== AGO2, Protein argonaute-2 in Homo sapiens (entries 1 to 234 of 703) ==

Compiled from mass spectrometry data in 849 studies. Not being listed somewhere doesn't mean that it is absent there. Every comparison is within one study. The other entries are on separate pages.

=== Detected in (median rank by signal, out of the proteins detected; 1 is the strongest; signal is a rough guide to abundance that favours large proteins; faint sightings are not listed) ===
infected red blood cells (Plasmodium falciparum with Homo sapiens) [#170 of 1900 (1 study)]
lung microvascular endothelial cells [#430 of 4600 (1 study)]
red blood cells [#200 of 650 (6 studies, 40 to 300)]
D283 Med cells [#770 of 9600 (1 study)]
reticulocytes [#280 of 1200 (1 study)]
MEL202 R625G-DEG cells [#740 of 7900 (1 study)]
NCI-H1568 cells [#730 of 7200 (1 study)]
blood [#280 of 950 (3 studies, 250 to 480)]
bone marrow reticulocytes [#450 of 1700 (1 study)]
honeycomb cyst airway [#650 of 3500 (1 study)]
intervertebral disc (Homo sapiens with Mycobacterium tuberculosis) [#410 of 1400 (1 study)]
MCF7 and T47D cells [#990 of 7400 (1 study)]
high-grade glioma [#800 of 4600 (1 study)]
HL-60 cells [#950 of 5500 (4 studies, 760 to 2600)]
MRC-5 cells (Homo sapiens with Simian adenovirus Y25 with Severe acute respiratory syndrome coronavirus 2) [#1000 of 5900 (1 study)]
intervertebral disc [#500 of 1400 (1 study)]
DKFZ-BT40 cells [#1000 of 5600 (1 study)]
Merkel cell carcinoma xenograft tumor (Homo sapiens with Mus musculus) [#1400 of 11000 (1 study)]
TIG-3 cells [#1100 of 6700 (1 study)]
naive T cells [#1000 of 5400 (1 study)]
MRC-5 cells [#1100 of 5900 (1 study)]
LM2 cells [#1300 of 7400 (1 study)]
TEX cells [#1200 of 6800 (1 study)]
articular chondrocytes [#1300 of 7200 (1 study)]
RKO cells [#1200 of 5900 (7 studies, 100 to 1800)]
AGS cells [#1200 of 5300 (3 studies, 1000 to 3200)]
ARPE-19 cells [#1400 of 8300 (1 study)]
CD34+ hematopoietic stem/progenitor cells [#1300 of 7000 (1 study)]
AML cells [#1200 of 5700 (3 studies, 670 to 3300)]
HPAC cells [#1300 of 6100 (1 study)]
SNU-C5 cells (Homo sapiens with Escherichia coli) [#1600 of 9100 (1 study)]
LS1034 cells [#1500 of 7900 (1 study)]
OCI-Ly1 cells [#1500 of 7900 (1 study)]
foreskin fibroblasts [#1400 of 7200 (1 study)]
A549 cells (Homo sapiens with Simian adenovirus Y25 with Severe acute respiratory syndrome coronavirus 2) [#1300 of 6400 (1 study)]
KBM-7 cells [#1400 of 7500 (1 study)]
cervical squamous cell carcinoma cells [#1300 of 6300 (1 study)]
embryoid bodies [#1400 of 7200 (1 study)]
DKFZ-BT66 cells [#1300 of 5700 (1 study)]
small airway [#860 of 2600 (1 study)]
blood platelets [#1100 of 4100 (1 study)]
JJN-3 cells [#1600 of 8400 (1 study)]
SNU-C5 cells [#1600 of 8000 (1 study)]
MDA-MB-231-LM2 cells [#1300 of 5600 (1 study)]
memory T cells [#1300 of 5500 (1 study)]
WaGa cells (Homo sapiens with Merkel cell polyomavirus) [#1200 of 4200 (1 study)]
LP-1 cells [#1600 of 8100 (1 study)]
cultured breast cell line [#1500 of 6900 (1 study)]
BT-20 cells [#1700 of 8100 (1 study)]
NALM-6 cells [#1700 of 8100 (1 study)]
A-498 cells [#1600 of 7400 (1 study)]
ovarian tumor [#1600 of 7300 (3 studies, 380 to 2000)]
colorectal cancer organoids [#1500 of 6200 (3 studies, 1300 to 1800)]
thyroid gland [#1200 of 4100 (2 studies, 270 to 2200)]
NCI-H660 cells [#1900 of 9500 (1 study)]
epithelium overlying fibroblastic foci [#960 of 2500 (1 study)]
midbrain organoids [#1500 of 6300 (1 study)]
NCI-H929 cells [#1800 of 8500 (1 study)]
HFFF-TERT fibroblasts (Homo sapiens with human cytomegalovirus) [#1500 of 5800 (1 study)]
LM3 cells [#1400 of 5300 (1 study)]
BT-549 cells [#1700 of 7000 (3 studies, 1600 to 2500)]
lentoid bodies [#1900 of 8700 (1 study)]
placenta [#800 of 1600 (1 study)]
skull bone marrow [#1300 of 4300 (1 study)]
meninges [#990 of 2400 (1 study)]
induced pluripotent stem cells [#1800 of 7500 (16 studies, middle half 1400 to 2200)]
pancreatic cancer cells [#1700 of 7000 (2 studies, 1500 to 1900)]
temporal artery [#1300 of 4200 (1 study)]
choroid plexus organoids [#1600 of 6300 (1 study)]
kidney tubular epithelial cells [#2000 of 9200 (1 study)]
pancreatic neuroendocrine neoplasm [#1700 of 7000 (1 study)]
pancreatic duct-like organoids [#1500 of 5200 (2 studies, 870 to 2100)]
stem cell-derived cerebral organoids [#1500 of 5600 (1 study)]
pheochromocytoma cells [#1300 of 3600 (1 study)]
iPSC-derived neuronal cells [#1800 of 7600 (1 study)]
Hep3B2.1-7 cells [#1700 of 6600 (1 study)]
low-grade serous ovarian cancer cells [#1200 of 3400 (1 study)]
THP-1 macrophages (Homo sapiens with Vaccinia virus) [#1800 of 7200 (1 study)]
RCC4 cells [#1700 of 6300 (1 study)]
KM12L4a cells [#1600 of 5600 (1 study)]
medulloblastoma [#1900 of 7700 (2 studies, 1600 to 2200)]
H9 embryonic stem cells [#1400 of 4600 (1 study)]
Calu-3 cells (Homo sapiens with Severe acute respiratory syndrome coronavirus 2) [#1800 of 7400 (4 studies, 1000 to 2400)]
B cells [#1500 of 4900 (2 studies, 1400 to 1600)]
Capan-2 cells [#1500 of 4900 (1 study)]
MKL-1 cells (Homo sapiens with Merkel cell polyomavirus) [#1400 of 3900 (1 study)]
fibroblasts (Homo sapiens with Human betaherpesvirus 5) [#1800 of 6900 (1 study)]
pleura [#1600 of 5500 (1 study)]
LS180 cells [#2300 of 11000 (1 study)]
BxPC-3 cells [#1300 of 3400 (2 studies)]
1321N1 cells [#2300 of 11000 (1 study)]
organotypic epidermis [#1800 of 6700 (1 study)]
gastric cancer cell lines [#1900 of 7500 (1 study)]
UM-UC-3 cells [#1600 of 5200 (1 study)]
naive pluripotent stem cells [#1500 of 4300 (1 study)]
PSN1 cells [#2100 of 8900 (1 study)]
MCF-7 cells [#1800 of 6400 (20 studies, middle half 1400 to 2400)]
HFFF2 cells (Homo sapiens with Human betaherpesvirus 5) [#1900 of 6800 (1 study)]
embryonic stem cells [#1900 of 7200 (5 studies, 740 to 2400)]
colorectal tumor [#1800 of 6100 (3 studies, 1400 to 3100)]
luminal progenitor cells [#1700 of 5800 (1 study)]
ME-1 cells [#1700 of 5800 (1 study)]
VCaP cells [#1900 of 7100 (1 study)]
T-ALL cells [#2000 of 7500 (1 study)]
SW1463 cells [#2200 of 8600 (1 study)]
craniopharyngioma [#1400 of 3600 (1 study)]
HCCLM3 cells [#1800 of 5800 (1 study)]
vertebra bone marrow [#1700 of 5400 (1 study)]
osteosarcoma cells [#2000 of 7100 (1 study)]
occipital artery [#1500 of 4200 (1 study)]
bone marrow mesenchymal stem cells [#2000 of 7100 (1 study)]
metastatic pancreatic ductal adenocarcinoma tumor [#2000 of 7000 (1 study)]
iPSC-derived neural cells [#2200 of 8300 (1 study)]
thrombus [#1000 of 1800 (2 studies, 760 to 1200)]
PeTa cells [#1400 of 3700 (1 study)]
KM12 cells [#1800 of 5500 (2 studies, 1600 to 2000)]
pelvis [#1800 of 5400 (1 study)]
UPMD2 cells [#1400 of 3200 (1 study)]
medulloblastoma tumor [#2200 of 8300 (1 study)]
NCI-H292 cells [#1900 of 6000 (1 study)]
K029A cells [#2000 of 6600 (1 study)]
MO3.13 cells [#1400 of 3200 (1 study)]
PC-3 cells [#1800 of 5200 (9 studies, middle half 1700 to 2200)]
pancreatic tumor [#2200 of 8200 (2 studies, 1600 to 2900)]
Ewing sarcoma cells [#2100 of 7300 (1 study)]
SK-BR-3 cells [#1800 of 5600 (1 study)]
mesenchymal stem cells [#2000 of 6900 (2 studies, 1700 to 2400)]
cartilage chondrocytes [#1400 of 3100 (1 study)]
KG-1a cells [#1900 of 6000 (1 study)]
left atrium [#1800 of 5300 (1 study)]
OPM-2 cells [#2200 of 8100 (1 study)]
MOLM-13 cells [#1900 of 5800 (3 studies, 1100 to 3000)]
olfactory mucosa [#1400 of 3300 (1 study)]
bone marrow mesenchymal stromal cells [#1700 of 4800 (2 studies, 1500 to 1900)]
Ewing sarcoma xenograft tumors (Homo sapiens with Mus musculus) [#1900 of 5600 (1 study)]
RS4;11 cells [#1900 of 5800 (1 study)]
SKM-1 cells [#1900 of 6000 (1 study)]
aortic endothelial cells [#2300 of 8600 (1 study)]
Panc 10.05 cells [#1900 of 5500 (1 study)]
CHP-212 cells [#1100 of 1900 (1 study)]
ovarian clear cell carcinoma cells [#2000 of 6100 (1 study)]
giant cell tumor of bone cells [#2100 of 7000 (1 study)]
HPAF-II cells [#1800 of 4900 (1 study)]
MDA-MB-468 cells [#2000 of 6200 (4 studies, 1600 to 2900)]
hESC-derived organoids [#2100 of 7200 (1 study)]
liver endothelial cells [#2300 of 8400 (1 study)]
lung endothelial cells [#2400 of 8500 (1 study)]
ovary [#1500 of 3600 (2 studies, 1400 to 1700)]
AsPC-1 cells [#2100 of 6700 (1 study)]
cultured cancer cells [#2400 of 8300 (1 study)]
Flp-In T-REx 293 cells [#2400 of 8300 (1 study)]
cardiac organoids [#2100 of 6600 (1 study)]
blood outgrowth endothelial cells [#2400 of 8300 (1 study)]
bone marrow plasma cells [#2000 of 5900 (1 study)]
cancer cell lines [#2200 of 6900 (2 studies, 1900 to 2400)]
MM6 cells [#2000 of 5900 (1 study)]
HFFF-TERT fibroblasts (Homo sapiens with Human betaherpesvirus 5) [#2200 of 7000 (2 studies, 1400 to 3000)]
OCI-AML5 cells [#2000 of 5900 (1 study)]
cardiac endothelial cells [#2400 of 8400 (1 study)]
fibroblasts [#2200 of 7300 (3 studies, 1800 to 5000)]
fibroblasts (Homo sapiens with Murine respirovirus) [#2300 of 7300 (1 study)]
osteoblasts [#2200 of 7100 (1 study)]
placental villi [#1500 of 3200 (1 study)]
THP-1 macrophages [#2000 of 5500 (6 studies, 1600 to 2300)]
thoracic aorta [#2200 of 6800 (1 study)]
colon submucosa/wall [#1500 of 3000 (1 study)]
lymphoma cell lines [#2600 of 9100 (1 study)]
synovial fibroblasts [#2100 of 6000 (1 study)]
placenta barrier model [#2300 of 7000 (1 study)]
OVCAR-8 cells [#2100 of 6300 (2 studies, 1600 to 2700)]
KG-1 cells [#2100 of 6000 (1 study)]
mammary epithelial and breast cancer cell lines [#1800 of 4300 (1 study)]
OV81.2 cells [#2300 of 7200 (1 study)]
mesangial cells [#2200 of 6800 (1 study)]
appendix [#1200 of 2000 (1 study)]
tumor [#2100 of 6200 (1 study)]
KURAMOCHI cells [#1900 of 5100 (1 study)]
HFFF2 cells [#2200 of 6700 (1 study)]
induced neurons [#2400 of 7600 (3 studies, 1900 to 3700)]
EOL-1 cells [#2100 of 5900 (1 study)]
iPS cells [#1600 of 3400 (5 studies, 920 to 2900)]
brain endothelial cells [#2500 of 8500 (1 study)]
cerebellum [#1700 of 3700 (5 studies, 1300 to 2100)]
KMS-34 cells [#1900 of 4700 (1 study)]
skeletal muscle fibers [#1300 of 2400 (3 studies, 930 to 2200)]
LN-229 cells [#1500 of 2900 (1 study)]
ES-2 cells [#1900 of 4800 (1 study)]
kidney endothelial cells [#2500 of 8500 (1 study)]
Hs 578T cells [#2100 of 5600 (2 studies, 2000 to 2100)]
LNCaP cells [#2200 of 6300 (5 studies, 1100 to 3000)]
U2OS cells [#2100 of 5900 (16 studies, middle half 1900 to 2700)]
thymus [#1500 of 3100 (1 study)]
HFFF-TERT fibroblasts (Homo sapiens with Vaccinia virus) [#2300 of 6900 (2 studies, 2000 to 2600)]
MDA-MB-231 cells [#2100 of 5600 (25 studies, middle half 1700 to 2600)]
HT-29 cells [#2300 of 7100 (6 studies, 1300 to 3600)]
iPSC-derived cardiomyocyte differentiation culture [#1800 of 4400 (1 study)]
SK-MEL-28 cells [#2900 of 11000 (1 study)]
OE33 cells [#1900 of 4600 (2 studies, 1800 to 2000)]
NIH:OVCAR-3 cells [#2000 of 4900 (1 study)]
cortical plate [#1400 of 2600 (1 study)]
A549-hACE2 cells (Homo sapiens with Severe acute respiratory syndrome coronavirus 2) [#2300 of 6700 (1 study)]
GP2d cells [#2200 of 6200 (1 study)]
SW1990 cells [#2300 of 7000 (1 study)]
HFFF-TERT fibroblasts [#2300 of 6900 (2 studies, 2100 to 2600)]
VL-17A cells [#2200 of 6100 (1 study)]
placental villi (Homo sapiens with Zika virus) [#1600 of 3200 (1 study)]
A673 cells [#2200 of 5900 (2 studies, 1700 to 2600)]
SK-N-BE(2) cells [#2300 of 6600 (2 studies, 2100 to 2500)]
pelvis bone marrow [#2100 of 5500 (1 study)]
NB1 cells [#2600 of 8300 (2 studies, 1400 to 3700)]
SIG-M5 cells [#2200 of 5800 (1 study)]
UT-7 cells [#2200 of 5900 (1 study)]
skeletal muscle [#1600 of 3100 (8 studies, middle half 1200 to 2000)]
SW620 cells [#2300 of 6700 (4 studies, 2100 to 3900)]
LNCaP AI cells [#2300 of 6700 (1 study)]
glioblastoma cells [#2700 of 8700 (2 studies, 2600 to 2700)]
Calu-3 cells [#2500 of 7400 (2 studies)]
22Rv1 cells [#2200 of 6000 (5 studies, 1700 to 4400)]
skull [#2100 of 5100 (1 study)]
Jurkat cells [#2300 of 6500 (13 studies, middle half 2100 to 3600)]
OCI-AML3 cells [#2000 of 5100 (2 studies, 1900 to 2200)]
T cells [#1900 of 4200 (6 studies, 1300 to 2600)]
colon mucosa [#2000 of 4900 (1 study)]
low-grade serous ovarian carcinoma cell lines [#2100 of 5500 (1 study)]
A549-hACE2 cells [#2400 of 6700 (1 study)]
CD4+ T cells [#2500 of 7700 (3 studies, 1700 to 2800)]
trophectoderm-like cells [#2700 of 8600 (1 study)]
iPSC-derived neurons [#2400 of 6800 (4 studies, 1400 to 2800)]
SK-N-BE(2) cells (Homo sapiens with Human alphaherpesvirus 3) [#2200 of 5600 (1 study)]
PL-21 cells [#2200 of 5700 (1 study)]
PANC-1 cells [#2500 of 7200 (4 studies, 1600 to 3400)]
MOLT-4 cells [#2200 of 5600 (2 studies, 2100 to 2300)]
lung [#2200 of 5800 (5 studies, 1900 to 2700)]
KCNR cells [#2700 of 8700 (1 study)]